## C4B63_207g3 J domain-containing protein, Trypanosoma cruzi [A0A2V2UKC0]

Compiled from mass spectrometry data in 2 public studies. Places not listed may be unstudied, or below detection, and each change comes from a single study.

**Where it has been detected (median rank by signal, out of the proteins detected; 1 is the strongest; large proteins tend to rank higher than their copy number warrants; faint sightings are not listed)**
• cultured cells (Trypanosoma cruzi with Rattus norvegicus)  no. 940 of 3100 (1 study)
• cultured cells  no. 1100 of 3200 (1 study)
• trypomastigotes  no. 1200 of 2300 (1 study)

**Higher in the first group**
• cell-derived trypomastigotes vs epimastigotes, in Trypanosoma cruzi Sylvio X10 cell culture-derived trypomastigotes from infected H9-C2 cardiomyocyte cultures vs Trypanosoma cruzi Sylvio X10 epimastigotes from axenic culture: 1.4-fold (n=4)

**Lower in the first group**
• metacyclic trypomastigotes vs epimastigotes, in Trypanosoma cruzi Sylvio X10 metacyclic trypomastigotes purified from culture vs Trypanosoma cruzi Sylvio X10 epimastigotes from axenic culture: 1.4-fold (n=4)